**SFXN1, Sideroflexin-1 in Sus scrofa [A5A761]**

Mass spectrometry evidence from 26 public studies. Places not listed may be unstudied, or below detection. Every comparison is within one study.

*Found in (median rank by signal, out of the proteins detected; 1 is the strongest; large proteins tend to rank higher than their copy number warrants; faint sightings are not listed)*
caudate nucleus | #310 of 5100 (1 study)
cerebral cortex | #460 of 4600 (1 study)
anterior pituitary cells | #600 of 6400 (1 study)
monocyte-derived macrophages (Sus scrofa with Suid alphaherpesvirus 1) | #140 of 200 (1 study)
liver | #640 of 3700 (2 studies, 470 to 800)
kidney | #610 of 3300 (1 study)
monocyte-derived macrophages (Sus scrofa with African swine fever virus) | #180 of 270 (1 study)
liver | #490 of 1500 (1 study)
pancreas | #1000 of 6500 (2 studies, 880 to 1100)
glomerulus | #520 of 1400 (1 study)
jejunum | #870 of 3500 (1 study)
pancreatic ductal organoids | #1500 of 8300 (1 study)
IPEC-J2 cells (Sus scrofa with Salmonella enterica) | #770 of 2100 (1 study)
WSL cells | #1000 of 3300 (2 studies, 860 to 1200)
granulosa cells | #1200 of 4300 (1 study)
proximal colon | #1100 of 3500 (1 study)
adenohypophysis | #1000 of 2600 (1 study)
lung | #1400 of 4600 (1 study)
vocal fold | #850 of 1600 (1 study)
distal colon | #1200 of 3200 (1 study)
duodenum | #1400 of 3500 (1 study)
cecum | #1400 of 3500 (1 study)
ileum | #1400 of 3300 (1 study)
pituitary gland | #2100 of 6400 (1 study)
lung | #2300 of 6100 (1 study)
stomach pylorus | #1600 of 3000 (1 study)
IPEC-J2 cells | #1400 of 2000 (1 study)
peripheral blood mononuclear cells | #1600 of 2800 (1 study)
stomach fundus | #1600 of 2400 (1 study)
endometrium | #2600 of 5100 (1 study)
right atrium | #3500 of 5200 (1 study)

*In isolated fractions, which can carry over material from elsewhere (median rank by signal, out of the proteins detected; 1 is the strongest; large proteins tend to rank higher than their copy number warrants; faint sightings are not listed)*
gastric parietal cells, tubulovesicles | #590 of 2400 (1 study)
gastric parietal cells, stimulation-associated vesicles | #640 of 2400 (1 study)

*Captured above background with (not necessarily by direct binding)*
CP204L-GFP pull-down vs GFP alone, both mock-infected — GFP-trap pull-downs from wild boar lung WSL cells stably expressing GFP or CP204L-GFP — 11-fold (n=3)
CP204L-GFP pull-down vs GFP alone, both infected with ASFV — GFP-trap pull-downs from wild boar lung WSL cells stably expressing GFP or CP204L-GFP — 9.5-fold (n=4)
VPS39-GFP pull-down vs GFP alone, ASFV-infected — anti-GFP pull-downs from porcine WSL lung-derived cells expressing VPS39-GFP vs anti-GFP pull-downs from porcine WSL lung-derived cells expressing GFP — 6.3-fold (n=4)